Drosophila melanogaster FI05231p (Gtp-bp-RA) [B5RIS4]

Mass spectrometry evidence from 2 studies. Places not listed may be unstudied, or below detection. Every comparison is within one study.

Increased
  salm knockdown vs wild type — indirect flight muscles of adult Drosophila melanogaster — 2.4x (n=2)

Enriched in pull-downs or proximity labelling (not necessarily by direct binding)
  dSTING-MiniTurbo pull-down vs EGFP control — streptavidin pull-downs of biotinylated proteins from Drosophila S2 cells — 20x (n=6)

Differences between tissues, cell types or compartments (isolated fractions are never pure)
  jump muscle vs flight muscle — Drosophila melanogaster — 2.1x higher (n=2)